# Mus musculus Wdr11 (WD repeat-containing protein 11)

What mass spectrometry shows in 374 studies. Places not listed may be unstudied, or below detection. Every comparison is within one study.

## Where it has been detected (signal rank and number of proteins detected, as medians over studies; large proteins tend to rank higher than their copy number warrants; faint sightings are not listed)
mini-oocytes | rank 520 of 6000 (1 study)
B16-F10 cells | rank 710 of 7400 (1 study)
embryo head | rank 760 of 7400 (1 study)
NSC-34 cells | rank 730 of 6300 (1 study)
circle of Willis | rank 680 of 4000 (1 study)
B16 cells | rank 910 of 5600 (1 study)
cortical astrocytes | rank 1000 of 6500 (1 study)
N9 microglia | rank 1100 of 6300 (1 study)
lung fibroblasts | rank 1100 of 7100 (1 study)
glomeruli | rank 1700 of 9700 (1 study)
liver endothelial cells | rank 1200 of 4100 (1 study)
blood myeloid cells | rank 1400 of 6000 (1 study)
MH22a cells | rank 1500 of 6300 (1 study)
round spermatids | rank 1400 of 6100 (2 studies, 930 to 2000)
gastric epithelial cells | rank 1200 of 4400 (1 study)
cortical neurons (Mus musculus with West Nile virus) | rank 1300 of 4800 (1 study)
nucleus pulposus | rank 1400 of 4300 (1 study)
pancreas | rank 1800 of 7400 (2 studies, 1600 to 2100)
bEnd.3 cells | rank 1600 of 5300 (2 studies, 1500 to 1600)
pericytes | rank 1600 of 5000 (1 study)
full-grown oocytes | rank 1400 of 3800 (2 studies, 710 to 2000)
thalamus | rank 2100 of 8800 (1 study)
MIN6 cells | rank 1700 of 5600 (2 studies)
pancreatic islets | rank 1800 of 5900 (5 studies, 1700 to 2300)
3T3-L1 adipocytes | rank 1300 of 3000 (1 study)
colon epithelial cells | rank 2000 of 6800 (3 studies, 1200 to 2100)
preosteoclasts | rank 1900 of 5600 (1 study)
blood progenitor cells | rank 2300 of 8300 (1 study)
subcutaneous adipose tissue | rank 2400 of 8700 (1 study)
lung tumor | rank 1900 of 5500 (1 study)
LLC cells | rank 1900 of 5500 (1 study)
visceral adipose tissue | rank 2400 of 8700 (1 study)
spermatocytes | rank 2200 of 7000 (1 study)
testis | rank 2300 of 7200 (5 studies, 2000 to 4300)
neuroblastoma tumor | rank 2500 of 8200 (2 studies, 2200 to 2800)
podocytes | rank 2100 of 5500 (2 studies, 1800 to 2300)
liver sinusoidal endothelial cells | rank 2300 of 6500 (1 study)
forebrain | rank 2400 of 7600 (1 study)
activated CD4+ T cells | rank 2000 of 4800 (1 study)
muscle stem cells | rank 2400 of 6900 (1 study)
neocortex | rank 2100 of 5100 (1 study)
embryo | rank 2200 of 5400 (2 studies, 2100 to 2200)
calvarial osteoblasts | rank 2000 of 4800 (1 study)
head | rank 2200 of 5800 (1 study)
cancer-associated fibroblasts | rank 2200 of 5500 (1 study)
spermatogonia | rank 2300 of 5900 (2 studies, 2200 to 2400)
hepatocytes | rank 2500 of 7100 (2 studies, 1800 to 3200)
kidney | rank 2300 of 5800 (16 studies, middle half 1900 to 3300)
Neuro-2a cells | rank 2600 of 7200 (2 studies)
tenocytes | rank 2400 of 6200 (1 study)
gastruloids | rank 2200 of 5000 (1 study)
adipose tissue | rank 2500 of 6500 (1 study)
hypothalamus | rank 2400 of 6200 (6 studies, 230 to 4200)
astrocytes | rank 2600 of 6800 (2 studies, 2100 to 3000)
bone marrow-derived macrophages | rank 2500 of 6300 (6 studies, 1000 to 3700)
naive CD4+ T cells | rank 2000 of 4200 (2 studies, 1900 to 2100)
alveolar macrophages | rank 2000 of 4000 (1 study)
thoracic aorta | rank 2800 of 7900 (1 study)
MII oocytes | rank 2300 of 5200 (3 studies, 1400 to 3000)
neural retina | rank 2500 of 6200 (2 studies, 1700 to 3300)
spinal cord macrophages | rank 3000 of 8400 (1 study)
cerebral cortex | rank 2700 of 6700 (6 studies, 1100 to 4400)
2-cell embryo | rank 1500 of 2200 (1 study)
spinal cord stem cell cultures | rank 2300 of 4900 (1 study)
anterior presomitic mesoderm | rank 2800 of 7500 (1 study)
colon epithelium (Mus musculus with Citrobacter rodentium) | rank 2600 of 6300 (1 study)
hepatoma cells | rank 3000 of 8600 (1 study)
posterior presomitic mesoderm | rank 2800 of 7400 (1 study)
somites | rank 2900 of 7500 (1 study)
ML-1 cells | rank 2800 of 7000 (1 study)
peritoneal macrophages | rank 2700 of 6800 (1 study)
lens fiber cells | rank 1600 of 2300 (1 study)
lung neutrophils | rank 2200 of 4200 (1 study)
fibroblasts | rank 2700 of 6400 (2 studies, 2600 to 2800)
C2C12 cells | rank 2700 of 6100 (2 studies, 2400 to 2900)
hippocampal neurons | rank 2900 of 7300 (2 studies, 2400 to 3400)
IMG microglial cells | rank 3000 of 7700 (2 studies)
skin fibroblasts | rank 2500 of 5400 (1 study)
ovary | rank 2900 of 6900 (2 studies, 2700 to 3000)
8-cell embryo | rank 2100 of 3900 (2 studies, 1500 to 2800)
Hepa 1-6 cells | rank 3000 of 7800 (1 study)
NCU10K cells | rank 2100 of 3600 (1 study)
embryonic fibroblasts | rank 2800 of 6600 (16 studies, middle half 1800 to 3400)
oocytes | rank 2100 of 3700 (3 studies, 800 to 2300)
cultured microglia | rank 2900 of 7000 (1 study)
MutuDC cells | rank 2800 of 6400 (1 study)
cortical neurons | rank 2700 of 5800 (6 studies, 1200 to 3800)
nucleus accumbens | rank 2600 of 5400 (1 study)
late 2-cell embryo | rank 2600 of 5200 (2 studies, 2100 to 3100)
brain | rank 2800 of 6000 (27 studies, middle half 2300 to 3300)
paw skin | rank 3000 of 6900 (2 studies, 2500 to 3400)
Ba/F3 cells | rank 2600 of 5300 (2 studies, 2400 to 2900)
RAW264.7 cells | rank 2600 of 5100 (2 studies, 2300 to 2900)
AML12 cells | rank 2800 of 5800 (2 studies, 2400 to 3200)
alveolar type 2 cells | rank 2200 of 3700 (1 study)
olfactory bulb | rank 2500 of 4800 (2 studies, 1700 to 3400)
liver | rank 2700 of 5700 (50 studies, middle half 2000 to 3200)
embryonic cerebral cortex | rank 2900 of 6200 (2 studies, 1500 to 4200)
peritoneal exudate cells | rank 2500 of 4700 (1 study)
dorsal root ganglion | rank 3200 of 7900 (3 studies, 1700 to 3900)
morula | rank 2400 of 4300 (2 studies, 1500 to 3300)
primary myoblasts | rank 2900 of 6000 (1 study)
brown adipose tissue | rank 2700 of 5400 (4 studies, 2100 to 3300)
prefrontal cortex | rank 2900 of 6200 (3 studies, 1500 to 3200)
kidney glomerulus | rank 3500 of 8800 (1 study)
hippocampus | rank 2700 of 5100 (18 studies, middle half 2400 to 3000)
ileum | rank 2900 of 6100 (1 study)
proximal colon | rank 2900 of 5900 (1 study)
lung | rank 3000 of 6500 (12 studies, middle half 2200 to 3400)
gonadal white adipocytes | rank 3300 of 7600 (1 study)
striatum | rank 3000 of 6500 (5 studies, 2000 to 3900)
late 1-cell embryo | rank 2700 of 5200 (2 studies, 2300 to 3200)
AML cells | rank 2800 of 5600 (1 study)
bone marrow neutrophils | rank 2500 of 4200 (1 study)
midbrain | rank 2700 of 5100 (1 study)
stomach | rank 3300 of 7700 (3 studies, 2900 to 4200)
granulosa cells | rank 2200 of 3200 (1 study)
microglia | rank 3000 of 6100 (8 studies, middle half 2700 to 3500)
retina | rank 3000 of 6100 (5 studies, 2000 to 5000)
distal colon | rank 3000 of 6000 (1 study)
NIH-3T3 cells | rank 3200 of 6800 (3 studies, 2700 to 3300)
brain endothelial cells | rank 3300 of 7200 (1 study)
activated B cells | rank 3400 of 7800 (2 studies, 2900 to 4000)
immortalized bone marrow-derived macrophages | rank 2900 of 5400 (2 studies, 1800 to 3900)
macrophages | rank 2900 of 5500 (2 studies, 2300 to 3500)
cortico-hippocampal neurons | rank 2500 of 4000 (1 study)
peritoneal mast cells | rank 2700 of 4700 (1 study)
reprogrammed hepatocytes | rank 2500 of 3800 (1 study)
submandibular gland | rank 2500 of 3900 (1 study)
embryonic stem cells | rank 3000 of 5700 (14 studies, middle half 2500 to 3500)
mIMCD-3 cells | rank 2800 of 5100 (2 studies, 2300 to 3400)
inhibitory forebrain neurons | rank 2500 of 3800 (1 study)
sublingual gland | rank 2500 of 3900 (1 study)
gonadal adipose tissue | rank 3200 of 6400 (1 study)
neural stem cells | rank 2600 of 4000 (3 studies, 1500 to 3700)
spleen | rank 3700 of 8100 (7 studies, 3200 to 5100)
thymus | rank 3600 of 7900 (2 studies, 3500 to 3700)
primary neurons | rank 3900 of 9200 (1 study)
BV-2 cells | rank 3200 of 6200 (3 studies, 3200 to 3900)
colon | rank 3900 of 8800 (3 studies, 3900 to 4000)
B cells | rank 3400 of 6800 (2 studies, 3000 to 3800)
epididymal white adipose tissue | rank 3100 of 5500 (4 studies, 2100 to 3500)
T-cell blasts | rank 2700 of 4100 (1 study)
glomerulus | rank 2700 of 4200 (3 studies, 1700 to 2800)
sperm | rank 2800 of 4200 (1 study)
corpus callosum | rank 3000 of 5100 (2 studies, 2900 to 3100)
lineage-negative bone marrow cells | rank 2700 of 4000 (1 study)
glomerular endothelial cells | rank 2700 of 4000 (1 study)
sciatic nerve | rank 3600 of 6700 (4 studies, 1200 to 3800)
retinal progenitor cells | rank 3000 of 4700 (1 study)
subcutaneous white adipose tissue | rank 3400 of 6100 (3 studies, 2900 to 4100)
Paneth cells (Mus musculus with Salmonella enterica) | rank 3000 of 4600 (1 study)
large intestine | rank 3800 of 7300 (1 study)
cardiac outflow tract | rank 3500 of 6200 (1 study)
heart | rank 3400 of 5900 (3 studies, 3000 to 3800)
pancreatic cancer organoids | rank 3200 of 5100 (1 study)
LM3 cells | rank 3400 of 5800 (1 study)
cerebellum | rank 3700 of 6600 (5 studies, 2900 to 4100)
MEF cells | rank 3200 of 5100 (1 study)
pancreatic epithelial cells | rank 3300 of 5400 (1 study)
bone marrow | rank 4000 of 7600 (2 studies, 3500 to 4500)
iKras PDAC cells | rank 3300 of 5100 (1 study)
E0771 cells | rank 3600 of 6000 (1 study)
Paneth cells | rank 3100 of 4600 (1 study)
dentate gyrus | rank 3200 of 4700 (1 study)
pancreatic cancer cells | rank 3900 of 7100 (1 study)
Th2 cells | rank 3900 of 7200 (2 studies, 3700 to 4200)
small intestine | rank 3600 of 6000 (2 studies, 2900 to 4300)
blastocyst | rank 3300 of 5100 (2 studies, 2900 to 3800)
bone marrow inflammatory monocytes | rank 3800 of 6700 (1 study)
colon (Mus musculus with Citrobacter rodentium) | rank 3300 of 4700 (1 study)
CD8+ T cells | rank 3900 of 6800 (5 studies, 1500 to 5000)
kidney tubules | rank 3900 of 6600 (1 study)
CGR8 cells | rank 3700 of 6000 (1 study)
splenic red pulp macrophages | rank 3900 of 6400 (1 study)
spleen B cells | rank 3800 of 5900 (2 studies, 3400 to 4200)
activated splenocytes | rank 3500 of 5000 (1 study)
lymph node T cells | rank 4200 of 7000 (1 study)
cytotoxic T cells | rank 4000 of 6400 (4 studies, 2300 to 4300)
intestinal epithelial cells | rank 4400 of 7300 (1 study)
intestine | rank 4700 of 8000 (1 study)
CD4+ T cells | rank 4400 of 7100 (3 studies, 3900 to 5100)
T cells | rank 4800 of 7400 (1 study)

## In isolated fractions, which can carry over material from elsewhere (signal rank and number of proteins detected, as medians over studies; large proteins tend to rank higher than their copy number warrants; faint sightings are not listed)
J774 macrophages, light membranes | rank 480 of 3100 (1 study)
gonadal white adipocytes, culture medium | rank 1000 of 6900 (1 study)
liver, extracellular matrix | rank 780 of 2800 (1 study)
cerebral cortex, synaptoneurosomes | rank 1500 of 8600 (1 study)
MH-S cells, extracellular vesicles | rank 1200 of 4300 (1 study)

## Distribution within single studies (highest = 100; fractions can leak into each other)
paw skin 100, dorsal root ganglion 52, sciatic nerve 48, dorsal spinal cord 43
fractions of neural stem cells: cytosol 100, whole 77, nucleus 48

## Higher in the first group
secreted proteins in concentrated culture supernatant of mouse 9091 pancreatic cancer cells; trametinib plus nintedanib (3 days) vs untreated: 1.9× (n=3)
splenic CD23+ B cells from mice, purified and stimulated in vitro; TLR9 ligand added vs none, in wild-type B cells stimulated with anti-IgM and anti-CD40: 1.4× (n=4)
splenic CD23+ B cells from mice, purified and stimulated in vitro; TLR9 ligand added vs none, in Rock1 knockout B cells stimulated with anti-IgM and anti-CD40: 1.5× (n=4)
epididymal visceral white adipose tissue of mice; 8 weeks high-fat diet vs 8 weeks regular chow: 5.6× (n=5)
epididymal visceral white adipose tissue of mice; 4 weeks high-fat diet then 4 weeks chow vs 8 weeks regular chow: 3.8× (n=5)
cytoplasmic fraction of livers from 3-month-old C57BL/6 mice; hepatocyte-specific Atg7 knockout vs control: 2×
sorted male germ cells from mouse testis; zygotene vs leptotene spermatocytes: 1.6× (n=3)

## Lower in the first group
3T3-L1 adipocytes differentiated in culture; Lactobacillus reuteri lysate vs untreated, day 8 of differentiation: 2.9× (n=4)
primary B cells from mouse lymph nodes; activated vs naive: 2× (n=3)
B cells purified from lymph nodes of adult C57BL/6 mice; anti-CD40 (40 h) vs naive: 1.9× (n=3)
B cells purified from lymph nodes of adult C57BL/6 mice; anti-CD40 + IL-4 (40 h) vs naive: 1.7× (n=3)
B cells purified from lymph nodes of adult C57BL/6 mice; anti-IgM (40 h) vs naive: 1.9× (n=3)
B cells purified from lymph nodes of adult C57BL/6 mice; anti-IgM + anti-CD40 (40 h) vs naive: 1.7× (n=3); this study has 2 more such comparisons
blastocysts from C57BL/6J female x PWK/PhJ male mice, cultured in vitro from 8-cell embryos vs full-grown oocytes of C57BL/6J female mice; blastocyst vs full-grown oocyte: 1.7× (n=2)
CD8 T cells from spleen of mice; Ant2 knockout vs wild type: quantified only in Wild type (n=5)
mouse embryonic stem cell-derived gastruloids; 48 h vs 0 h: 1.5× (n=3)
immortalized mouse macrophages with CRISPR MARCKS knockout; LPS (24 h) vs untreated, in MARCKS knockout cells: 1.8× (n=3)
cytoplasmic fraction of livers from 3-month-old C57BL/6 mice; p62 T352A knock-in vs p62 wild type, both with hepatocyte Atg7 knockout: 1.8×
oocytes isolated from mouse ovaries; postnatal day 5 vs day 2: 1.8× (n=6)

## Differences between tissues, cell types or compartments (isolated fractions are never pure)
extracellular vesicles from mouse 4T1 breast cancer cells; MoVes vs large EVs: 3.3× lower (n=3)
Mus musculus; liver vs brain: 1.4× higher (n=2)
mouse neural stem cells; nucleus vs whole cell input: 1.6× lower (n=4)
mouse neural stem cells; nucleus vs cytosol: 2.1× lower (n=4)
Mus musculus T-cell blasts; TIS vs parental cell lysate: 12× higher (n=3)

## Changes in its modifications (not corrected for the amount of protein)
S204+S205 phosphorylation (Q8K1X1): cortex of 4-6 week-old mice; TrkC D240A;D242A knock-in vs wild type: 1.3× lower (n=4)
S209 phosphorylation (Q8K1X1): mouse Ba/F3 pro-B cells expressing JAK2; JAK2 V617F vs wild-type JAK2, both untreated: quantified only in WT untreated (n=4)
S209 phosphorylation (Q8K1X1): mouse Ba/F3 pro-B cells expressing JAK2; EPO vs untreated, wild-type JAK2: quantified only in WT untreated (n=4)
S209 phosphorylation (Q8K1X1): cortex of 4-6 week-old mice; TrkC D240A;D242A knock-in vs wild type: 1.6× lower (n=4)
S408 phosphorylation (Q8K1X1): mouse 3T3-L1 adipocytes differentiated in culture; dexamethasone vs untreated, both insulin-stimulated: 1.6× lower (n=4)